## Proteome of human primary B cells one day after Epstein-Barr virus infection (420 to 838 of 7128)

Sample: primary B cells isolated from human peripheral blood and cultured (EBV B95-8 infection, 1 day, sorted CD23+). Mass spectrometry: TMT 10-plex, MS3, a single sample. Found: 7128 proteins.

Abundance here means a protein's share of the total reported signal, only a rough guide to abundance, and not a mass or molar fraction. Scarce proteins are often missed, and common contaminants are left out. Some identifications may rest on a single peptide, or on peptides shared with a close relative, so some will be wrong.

| rank | gene | matched species | share (%) |
| --- | --- | --- | --- |
| 420 | CCT2 | Homo sapiens | 0.044 |
| 421 | USP47 | Homo sapiens | 0.044 |
| 422 | SEPTIN7 | Homo sapiens | 0.044 |
| 423 | OGDH | Homo sapiens | 0.044 |
| 424 | RPS16 | Homo sapiens | 0.044 |
| 425 | ZFR | Homo sapiens | 0.044 |
| 426 | CHD3 | Homo sapiens | 0.044 |
| 427 | RPS4X | Homo sapiens | 0.044 |
| 428 | RPL13A | Homo sapiens | 0.044 |
| 429 | UBA2 | Homo sapiens | 0.044 |
| 430 | LARP1 | Homo sapiens | 0.043 |
| 431 | AFG3L2 | Homo sapiens | 0.043 |
| 432 | DDX6 | Homo sapiens | 0.043 |
| 433 | PHB2 | Homo sapiens | 0.043 |
| 434 | TARS1 | Homo sapiens | 0.043 |
| 435 | GCC2 | Homo sapiens | 0.043 |
| 436 | ITPR2 | Homo sapiens | 0.043 |
| 437 | TAOK3 | Homo sapiens | 0.043 |
| 438 | RPS10 | Homo sapiens | 0.043 |
| 439 | PDIA4 | Homo sapiens | 0.043 |
| 440 | PFKL | Homo sapiens | 0.043 |
| 441 | SEC31A | Homo sapiens | 0.043 |
| 442 | SET | Homo sapiens | 0.043 |
| 443 | ZNF512 | Homo sapiens | 0.043 |
| 444 | RPL35A | Homo sapiens | 0.043 |
| 445 | SDHA | Homo sapiens | 0.043 |
| 446 | SMARCA2 | Homo sapiens | 0.043 |
| 447 | RPL13 | Homo sapiens | 0.042 |
| 448 | ENSA | Homo sapiens | 0.042 |
| 449 | MYO1E | Homo sapiens | 0.042 |
| 450 | PCF11 | Homo sapiens | 0.042 |
| 451 | ARHGAP4 | Homo sapiens | 0.042 |
| 452 | SOD1 | Homo sapiens | 0.042 |
| 453 | CTCF | Homo sapiens | 0.042 |
| 454 | BLRF2 | Epstein-Barr virus | 0.042 |
| 455 | AK2 | Homo sapiens | 0.042 |
| 456 | ARHGAP17 | Homo sapiens | 0.042 |
| 457 | PRKCSH | Homo sapiens | 0.042 |
| 458 | SARS1 | Homo sapiens | 0.042 |
| 459 | ACTB | Homo sapiens | 0.042 |
| 460 | SRP14 | Homo sapiens | 0.042 |
| 461 | CLIP1 | Homo sapiens | 0.042 |
| 462 | CREBBP | Homo sapiens | 0.041 |
| 463 | SYNRG | Homo sapiens | 0.041 |
| 464 | LY75 | Homo sapiens | 0.041 |
| 465 | ATP5PB | Homo sapiens | 0.041 |
| 466 | PPIB | Homo sapiens | 0.041 |
| 467 | CUL3 | Homo sapiens | 0.041 |
| 468 | PTK2B | Homo sapiens | 0.041 |
| 469 | CCAR1 | Homo sapiens | 0.041 |
| 470 | MS4A1 | Homo sapiens | 0.041 |
| 471 | GDI1 | Homo sapiens | 0.041 |
| 472 | NPEPPS | Homo sapiens | 0.041 |
| 473 | MDN1 | Homo sapiens | 0.041 |
| 474 | MTREX | Homo sapiens | 0.041 |
| 475 | YWHAB | Homo sapiens | 0.041 |
| 476 | RUVBL2 | Homo sapiens | 0.041 |
| 477 | SERPINB9 | Homo sapiens | 0.041 |
| 478 | OPA1 | Homo sapiens | 0.041 |
| 479 | TPM2 | Homo sapiens | 0.041 |
| 480 | HMGN3 | Homo sapiens | 0.041 |
| 481 | SUCLG1 | Homo sapiens | 0.041 |
| 482 | FASN | Homo sapiens | 0.041 |
| 483 | ECHS1 | Homo sapiens | 0.041 |
| 484 | PPP1R9B | Homo sapiens | 0.041 |
| 485 | EIF4G2 | Homo sapiens | 0.04 |
| 486 | PAFAH1B1 | Homo sapiens | 0.04 |
| 487 | NUDC | Homo sapiens | 0.04 |
| 488 | LUC7L2 | Homo sapiens | 0.04 |
| 489 | AP2B1 | Homo sapiens | 0.04 |
| 490 | DHX38 | Homo sapiens | 0.04 |
| 491 | WAPL | Homo sapiens | 0.04 |
| 492 | ALYREF | Homo sapiens | 0.04 |
| 493 | ACTN4 | Homo sapiens | 0.04 |
| 494 | PSMA6 | Homo sapiens | 0.04 |
| 495 | AKR1B1 | Homo sapiens | 0.04 |
| 496 | AHCTF1 | Homo sapiens | 0.04 |
| 497 | PTPN11 | Homo sapiens | 0.04 |
| 498 | EIF5B | Homo sapiens | 0.04 |
| 499 | ATIC | Homo sapiens | 0.04 |
| 500 | TRMT10C | Homo sapiens | 0.04 |
| 501 | HSPE1 | Homo sapiens | 0.04 |
| 502 | SYNE3 | Homo sapiens | 0.04 |
| 503 | HSDL2 | Homo sapiens | 0.04 |
| 504 | WBP11 | Homo sapiens | 0.04 |
| 505 | EIF3B | Homo sapiens | 0.04 |
| 506 | PA2G4 | Homo sapiens | 0.039 |
| 507 | MX2 | Homo sapiens | 0.039 |
| 508 | EIF2S3 | Homo sapiens | 0.039 |
| 509 | XPO1 | Homo sapiens | 0.039 |
| 510 | P4HB | Homo sapiens | 0.039 |
| 511 | HNRNPH2 | Homo sapiens | 0.039 |
| 512 | RPN1 | Homo sapiens | 0.039 |
| 513 | PSMD3 | Homo sapiens | 0.039 |
| 514 | MACROH2A1 | Homo sapiens | 0.039 |
| 515 | NASP | Homo sapiens | 0.039 |
| 516 | CHMP1B | Homo sapiens | 0.039 |
| 517 | GEMIN5 | Homo sapiens | 0.039 |
| 518 | SRSF4 | Homo sapiens | 0.039 |
| 519 | SUCLG2 | Homo sapiens | 0.038 |
| 520 | TMA7 | Homo sapiens | 0.038 |
| 521 | GPI | Homo sapiens | 0.038 |
| 522 | CEP350 | Homo sapiens | 0.038 |
| 523 | FNBP1 | Homo sapiens | 0.038 |
| 524 | RBM6 | Homo sapiens | 0.038 |
| 525 | GPX4 | Homo sapiens | 0.038 |
| 526 | RSF1 | Homo sapiens | 0.038 |
| 527 | B2M | Homo sapiens | 0.038 |
| 528 | MTSS1 | Homo sapiens | 0.038 |
| 529 | HNRNPD | Homo sapiens | 0.038 |
| 530 | PARP14 | Homo sapiens | 0.038 |
| 531 | SP110 | Homo sapiens | 0.038 |
| 532 | RAN | Homo sapiens | 0.038 |
| 533 | NEK9 | Homo sapiens | 0.038 |
| 534 | NCOR1 | Homo sapiens | 0.038 |
| 535 | POLR2B | Homo sapiens | 0.038 |
| 536 | RPL18A | Homo sapiens | 0.038 |
| 537 | PCBP2 | Homo sapiens | 0.038 |
| 538 | SEMA7A | Homo sapiens | 0.037 |
| 539 | PYGB | Homo sapiens | 0.037 |
| 540 | ACTR2 | Homo sapiens | 0.037 |
| 541 | APBB1IP | Homo sapiens | 0.037 |
| 542 | HMGN4 | Homo sapiens | 0.037 |
| 543 | ASCC3 | Homo sapiens | 0.037 |
| 544 | RPL17 | Homo sapiens | 0.037 |
| 545 | CCT3 | Homo sapiens | 0.037 |
| 546 | ROCK2 | Homo sapiens | 0.037 |
| 547 | ITPR3 | Homo sapiens | 0.037 |
| 548 | SAE1 | Homo sapiens | 0.037 |
| 549 | YWHAG | Homo sapiens | 0.037 |
| 550 | PIK3C2B | Homo sapiens | 0.037 |
| 551 | STK4 | Homo sapiens | 0.037 |
| 552 | DDX27 | Homo sapiens | 0.037 |
| 553 | ELOA | Homo sapiens | 0.037 |
| 554 | ARFGEF1 | Homo sapiens | 0.037 |
| 555 | EEF1D | Homo sapiens | 0.037 |
| 556 | SNRPD2 | Homo sapiens | 0.037 |
| 557 | HADHB | Homo sapiens | 0.037 |
| 558 | U2SURP | Homo sapiens | 0.037 |
| 559 | RPS9 | Homo sapiens | 0.037 |
| 560 | CIRBP | Homo sapiens | 0.037 |
| 561 | COX4I1 | Homo sapiens | 0.037 |
| 562 | CCT4 | Homo sapiens | 0.037 |
| 563 | TAF15 | Homo sapiens | 0.037 |
| 564 | POLDIP3 | Homo sapiens | 0.037 |
| 565 | AP3B1 | Homo sapiens | 0.036 |
| 566 | FN1 | Homo sapiens | 0.036 |
| 567 | SDHB | Homo sapiens | 0.036 |
| 568 | NUP98 | Homo sapiens | 0.036 |
| 569 | KIF5B | Homo sapiens | 0.036 |
| 570 | AGL | Homo sapiens | 0.036 |
| 571 | ABR | Homo sapiens | 0.036 |
| 572 | IST1 | Homo sapiens | 0.036 |
| 573 | UNC45A | Homo sapiens | 0.036 |
| 574 | SNX2 | Homo sapiens | 0.036 |
| 575 | FNIP1 | Homo sapiens | 0.036 |
| 576 | CDKN2AIP | Homo sapiens | 0.036 |
| 577 | UPF2 | Homo sapiens | 0.036 |
| 578 | MAP2K3 | Homo sapiens | 0.036 |
| 579 | ARHGAP30 | Homo sapiens | 0.036 |
| 580 | ANXA2 | Homo sapiens | 0.036 |
| 581 | AMPD3 | Homo sapiens | 0.036 |
| 582 | TARDBP | Homo sapiens | 0.036 |
| 583 | CYFIP2 | Homo sapiens | 0.036 |
| 584 | PPP1R18 | Homo sapiens | 0.036 |
| 585 | VAV2 | Homo sapiens | 0.036 |
| 586 | PLAA | Homo sapiens | 0.036 |
| 587 | CAMK2D | Homo sapiens | 0.036 |
| 588 | CNN2 | Homo sapiens | 0.036 |
| 589 | AHCY | Homo sapiens | 0.036 |
| 590 | CHERP | Homo sapiens | 0.036 |
| 591 | WASHC2A | Homo sapiens | 0.036 |
| 592 | WDR82 | Homo sapiens | 0.036 |
| 593 | VAV3 | Homo sapiens | 0.036 |
| 594 | KDM3B | Homo sapiens | 0.035 |
| 595 | RBM26 | Homo sapiens | 0.035 |
| 596 | RBM22 | Homo sapiens | 0.035 |
| 597 | SLK | Homo sapiens | 0.035 |
| 598 | PIK3R1 | Homo sapiens | 0.035 |
| 599 | HEATR5B | Homo sapiens | 0.035 |
| 600 | ALOX5 | Homo sapiens | 0.035 |
| 601 | TCP1 | Homo sapiens | 0.035 |
| 602 | GRK2 | Homo sapiens | 0.035 |
| 603 | PDLIM2 | Homo sapiens | 0.035 |
| 604 | DNM2 | Homo sapiens | 0.035 |
| 605 | CUL4B | Homo sapiens | 0.035 |
| 606 | HNRNPF | Homo sapiens | 0.035 |
| 607 | GIT2 | Homo sapiens | 0.035 |
| 608 | RBBP6 | Homo sapiens | 0.035 |
| 609 | RBM12 | Homo sapiens | 0.035 |
| 610 | ZC3HAV1 | Homo sapiens | 0.035 |
| 611 | PRP4K | Homo sapiens | 0.035 |
| 612 | MDC1 | Homo sapiens | 0.035 |
| 613 | TMF1 | Homo sapiens | 0.035 |
| 614 | GPATCH8 | Homo sapiens | 0.035 |
| 615 | RPL14 | Homo sapiens | 0.035 |
| 616 | LDHA | Homo sapiens | 0.035 |
| 617 | RASGRP2 | Homo sapiens | 0.035 |
| 618 | ALDH6A1 | Homo sapiens | 0.035 |
| 619 | HLA-A | Homo sapiens | 0.035 |
| 620 | APPL1 | Homo sapiens | 0.035 |
| 621 | ADNP | Homo sapiens | 0.035 |
| 622 | NOP14 | Homo sapiens | 0.035 |
| 623 | SLC12A6 | Homo sapiens | 0.035 |
| 624 | ARHGDIA | Homo sapiens | 0.035 |
| 625 | RRP12 | Homo sapiens | 0.035 |
| 626 | EDF1 | Homo sapiens | 0.035 |
| 627 | RALY | Homo sapiens | 0.035 |
| 628 | ALDH5A1 | Homo sapiens | 0.034 |
| 629 | G6PD | Homo sapiens | 0.034 |
| 630 | PEBP1 | Homo sapiens | 0.034 |
| 631 | XRN1 | Homo sapiens | 0.034 |
| 632 | FKBP15 | Homo sapiens | 0.034 |
| 633 | NUP50 | Homo sapiens | 0.034 |
| 634 | POLR3A | Homo sapiens | 0.034 |
| 635 | UPF1 | Homo sapiens | 0.034 |
| 636 | PRDM2 | Homo sapiens | 0.034 |
| 637 | REL | Homo sapiens | 0.034 |
| 638 | GSPT1 | Homo sapiens | 0.034 |
| 639 | PECAM1 | Homo sapiens | 0.034 |
| 640 | YY1 | Homo sapiens | 0.034 |
| 641 | RBBP5 | Homo sapiens | 0.034 |
| 642 | DGLUCY | Homo sapiens | 0.034 |
| 643 | BIN1 | Homo sapiens | 0.034 |
| 644 | SBF1 | Homo sapiens | 0.034 |
| 645 | RPL21 | Homo sapiens | 0.034 |
| 646 | NSFL1C | Homo sapiens | 0.034 |
| 647 | RPS6 | Homo sapiens | 0.034 |
| 648 | CTR9 | Homo sapiens | 0.034 |
| 649 | SMG1 | Homo sapiens | 0.034 |
| 650 | TASOR | Homo sapiens | 0.034 |
| 651 | PGAM1 | Homo sapiens | 0.034 |
| 652 | TRMT1L | Homo sapiens | 0.034 |
| 653 | NOP56 | Homo sapiens | 0.033 |
| 654 | PREP | Homo sapiens | 0.033 |
| 655 | SNX1 | Homo sapiens | 0.033 |
| 656 | RIPOR2 | Homo sapiens | 0.033 |
| 657 | PACSIN2 | Homo sapiens | 0.033 |
| 658 | GTF3C1 | Homo sapiens | 0.033 |
| 659 | CWC22 | Homo sapiens | 0.033 |
| 660 | CPSF1 | Homo sapiens | 0.033 |
| 661 | FH | Homo sapiens | 0.033 |
| 662 | AKAP8 | Homo sapiens | 0.033 |
| 663 | SEH1L | Homo sapiens | 0.033 |
| 664 | LIG3 | Homo sapiens | 0.033 |
| 665 | UFL1 | Homo sapiens | 0.033 |
| 666 | CYBB | Homo sapiens | 0.033 |
| 667 | ANXA4 | Homo sapiens | 0.033 |
| 668 | CHMP2A | Homo sapiens | 0.033 |
| 669 | NOP2 | Homo sapiens | 0.033 |
| 670 | SEC23IP | Homo sapiens | 0.033 |
| 671 | DDX24 | Homo sapiens | 0.033 |
| 672 | FKBP4 | Homo sapiens | 0.033 |
| 673 | TRIP12 | Homo sapiens | 0.033 |
| 674 | TLE4 | Homo sapiens | 0.033 |
| 675 | GARS1 | Homo sapiens | 0.033 |
| 676 | RPL8 | Homo sapiens | 0.033 |
| 677 | SERPINB1 | Homo sapiens | 0.033 |
| 678 | H0YHG0 | Homo sapiens | 0.033 |
| 679 | EIF4G3 | Homo sapiens | 0.033 |
| 680 | PHIP | Homo sapiens | 0.033 |
| 681 | COPG2 | Homo sapiens | 0.033 |
| 682 | ANXA5 | Homo sapiens | 0.033 |
| 683 | ARHGEF7 | Homo sapiens | 0.033 |
| 684 | CDC73 | Homo sapiens | 0.033 |
| 685 | NME2 | Homo sapiens | 0.033 |
| 686 | SRFBP1 | Homo sapiens | 0.033 |
| 687 | IDH2 | Homo sapiens | 0.033 |
| 688 | NSD3 | Homo sapiens | 0.033 |
| 689 | AP2A1 | Homo sapiens | 0.033 |
| 690 | POGZ | Homo sapiens | 0.033 |
| 691 | XAB2 | Homo sapiens | 0.033 |
| 692 | NUP133 | Homo sapiens | 0.032 |
| 693 | HLA-B | Homo sapiens | 0.032 |
| 694 | DDX19B | Homo sapiens | 0.032 |
| 695 | MYH14 | Homo sapiens | 0.032 |
| 696 | BIRC6 | Homo sapiens | 0.032 |
| 697 | UTRN | Homo sapiens | 0.032 |
| 698 | RBM39 | Homo sapiens | 0.032 |
| 699 | CROCC | Homo sapiens | 0.032 |
| 700 | HDLBP | Homo sapiens | 0.032 |
| 701 | SAMD9 | Homo sapiens | 0.032 |
| 702 | SUN2 | Homo sapiens | 0.032 |
| 703 | WARS1 | Homo sapiens | 0.032 |
| 704 | CLASP2 | Homo sapiens | 0.032 |
| 705 | PSMC3 | Homo sapiens | 0.032 |
| 706 | UBAP2L | Homo sapiens | 0.032 |
| 707 | KDM5A | Homo sapiens | 0.032 |
| 708 | BAZ1A | Homo sapiens | 0.032 |
| 709 | PKN1 | Homo sapiens | 0.032 |
| 710 | SH3BP1 | Homo sapiens | 0.032 |
| 711 | ATXN2L | Homo sapiens | 0.032 |
| 712 | PI4KA | Homo sapiens | 0.032 |
| 713 | RNF20 | Homo sapiens | 0.032 |
| 714 | ARID1B | Homo sapiens | 0.032 |
| 715 | PSMA4 | Homo sapiens | 0.032 |
| 716 | PPWD1 | Homo sapiens | 0.032 |
| 717 | ABCF1 | Homo sapiens | 0.032 |
| 718 | MTHFD1 | Homo sapiens | 0.032 |
| 719 | AKR1A1 | Homo sapiens | 0.032 |
| 720 | RPS6KA5 | Homo sapiens | 0.032 |
| 721 | H2AZ2 | Homo sapiens | 0.032 |
| 722 | CCT6A | Homo sapiens | 0.032 |
| 723 | ZC3H15 | Homo sapiens | 0.032 |
| 724 | EML3 | Homo sapiens | 0.032 |
| 725 | UTP20 | Homo sapiens | 0.032 |
| 726 | PPM1B | Homo sapiens | 0.032 |
| 727 | DECR1 | Homo sapiens | 0.032 |
| 728 | PLEKHA2 | Homo sapiens | 0.032 |
| 729 | EIF2S2 | Homo sapiens | 0.032 |
| 730 | ZRANB2 | Homo sapiens | 0.032 |
| 731 | PRPF40A | Homo sapiens | 0.032 |
| 732 | DHX30 | Homo sapiens | 0.032 |
| 733 | CLINT1 | Homo sapiens | 0.032 |
| 734 | TCEA1 | Homo sapiens | 0.032 |
| 735 | DEF6 | Homo sapiens | 0.032 |
| 736 | DDX18 | Homo sapiens | 0.032 |
| 737 | GTF3C4 | Homo sapiens | 0.032 |
| 738 | SNAP23 | Homo sapiens | 0.031 |
| 739 | SKIC3 | Homo sapiens | 0.031 |
| 740 | RNMT | Homo sapiens | 0.031 |
| 741 | LMNA | Homo sapiens | 0.031 |
| 742 | MAP3K5 | Homo sapiens | 0.031 |
| 743 | DHX8 | Homo sapiens | 0.031 |
| 744 | HDAC2 | Homo sapiens | 0.031 |
| 745 | PIN4 | Homo sapiens | 0.031 |
| 746 | COPG1 | Homo sapiens | 0.031 |
| 747 | SCAF11 | Homo sapiens | 0.031 |
| 748 | C19orf53 | Homo sapiens | 0.031 |
| 749 | GRK6 | Homo sapiens | 0.031 |
| 750 | ECH1 | Homo sapiens | 0.031 |
| 751 | PTPN1 | Homo sapiens | 0.031 |
| 752 | NAT10 | Homo sapiens | 0.031 |
| 753 | SPAG9 | Homo sapiens | 0.031 |
| 754 | RPS11 | Homo sapiens | 0.031 |
| 755 | PITPNA | Homo sapiens | 0.031 |
| 756 | HSD17B4 | Homo sapiens | 0.031 |
| 757 | PCK2 | Homo sapiens | 0.031 |
| 758 | FAM114A2 | Homo sapiens | 0.031 |
| 759 | NIN | Homo sapiens | 0.031 |
| 760 | OLA1 | Homo sapiens | 0.031 |
| 761 | ELMO1 | Homo sapiens | 0.031 |
| 762 | PTPN23 | Homo sapiens | 0.031 |
| 763 | ATP6V1A | Homo sapiens | 0.031 |
| 764 | KPNB1 | Homo sapiens | 0.031 |
| 765 | TCERG1 | Homo sapiens | 0.031 |
| 766 | PFKFB3 | Homo sapiens | 0.031 |
| 767 | RASSF2 | Homo sapiens | 0.031 |
| 768 | MYBBP1A | Homo sapiens | 0.031 |
| 769 | TNFAIP8 | Homo sapiens | 0.031 |
| 770 | DMXL1 | Homo sapiens | 0.031 |
| 771 | RPS6KA1 | Homo sapiens | 0.031 |
| 772 | GNB4 | Homo sapiens | 0.031 |
| 773 | CEMIP2 | Homo sapiens | 0.031 |
| 774 | SRSF3 | Homo sapiens | 0.031 |
| 775 | RAP1GDS1 | Homo sapiens | 0.031 |
| 776 | RPL7 | Homo sapiens | 0.031 |
| 777 | WDR11 | Homo sapiens | 0.031 |
| 778 | FTSJ3 | Homo sapiens | 0.031 |
| 779 | GTPBP4 | Homo sapiens | 0.031 |
| 780 | RPL9 | Homo sapiens | 0.03 |
| 781 | UVRAG | Homo sapiens | 0.03 |
| 782 | MCP | Epstein-Barr virus | 0.03 |
| 783 | ATP1A1 | Homo sapiens | 0.03 |
| 784 | CHORDC1 | Homo sapiens | 0.03 |
| 785 | XRN2 | Homo sapiens | 0.03 |
| 786 | GBP4 | Homo sapiens | 0.03 |
| 787 | SEC24C | Homo sapiens | 0.03 |
| 788 | GAPVD1 | Homo sapiens | 0.03 |
| 789 | UNK | Homo sapiens | 0.03 |
| 790 | AP3D1 | Homo sapiens | 0.03 |
| 791 | IDH3B | Homo sapiens | 0.03 |
| 792 | DNMT1 | Homo sapiens | 0.03 |
| 793 | ERBIN | Homo sapiens | 0.03 |
| 794 | AQR | Homo sapiens | 0.03 |
| 795 | SIPA1 | Homo sapiens | 0.03 |
| 796 | VWA8 | Homo sapiens | 0.03 |
| 797 | CUL2 | Homo sapiens | 0.03 |
| 798 | ARCN1 | Homo sapiens | 0.03 |
| 799 | UBE2O | Homo sapiens | 0.03 |
| 800 | ECE1 | Homo sapiens | 0.03 |
| 801 | ARHGAP15 | Homo sapiens | 0.03 |
| 802 | CSDE1 | Homo sapiens | 0.03 |
| 803 | DIP2B | Homo sapiens | 0.03 |
| 804 | PSMA1 | Homo sapiens | 0.03 |
| 805 | PAK2 | Homo sapiens | 0.03 |
| 806 | RAB3GAP1 | Homo sapiens | 0.03 |
| 807 | CCDC88B | Homo sapiens | 0.03 |
| 808 | PRDX2 | Homo sapiens | 0.03 |
| 809 | YTHDC1 | Homo sapiens | 0.03 |
| 810 | PLIN3 | Homo sapiens | 0.03 |
| 811 | GAK | Homo sapiens | 0.03 |
| 812 | CEP250 | Homo sapiens | 0.03 |
| 813 | NDUFA10 | Homo sapiens | 0.03 |
| 814 | VPS35 | Homo sapiens | 0.03 |
| 815 | JMJD1C | Homo sapiens | 0.029 |
| 816 | WIPF1 | Homo sapiens | 0.029 |
| 817 | NCOA3 | Homo sapiens | 0.029 |
| 818 | THBS1 | Homo sapiens | 0.029 |
| 819 | ATP2B1 | Homo sapiens | 0.029 |
| 820 | ANXA11 | Homo sapiens | 0.029 |
| 821 | IARS1 | Homo sapiens | 0.029 |
| 822 | CARD11 | Homo sapiens | 0.029 |
| 823 | FAM120A | Homo sapiens | 0.029 |
| 824 | DTX3L | Homo sapiens | 0.029 |
| 825 | RPS25 | Homo sapiens | 0.029 |
| 826 | SH3GL1 | Homo sapiens | 0.029 |
| 827 | FAM107B | Homo sapiens | 0.029 |
| 828 | SNW1 | Homo sapiens | 0.029 |
| 829 | DNTTIP2 | Homo sapiens | 0.029 |
| 830 | DYNC1LI1 | Homo sapiens | 0.029 |
| 831 | PCM1 | Homo sapiens | 0.029 |
| 832 | GNA13 | Homo sapiens | 0.029 |
| 833 | EIF3I | Homo sapiens | 0.029 |
| 834 | EIF4A3 | Homo sapiens | 0.029 |
| 835 | RPA1 | Homo sapiens | 0.029 |
| 836 | PLEKHG1 | Homo sapiens | 0.029 |
| 837 | ACTN1 | Homo sapiens | 0.029 |
| 838 | SYNE1 | Homo sapiens | 0.029 |